**PC 16:0_26:1**

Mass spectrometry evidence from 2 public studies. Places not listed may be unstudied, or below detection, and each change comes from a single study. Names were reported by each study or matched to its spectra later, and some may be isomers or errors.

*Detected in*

  A549 cells (Homo sapiens) [1 study]
  A549 cells (Homo sapiens with Rickettsia parkeri) [1 study]
  MIA PaCa-2 cells (Homo sapiens) [1 study]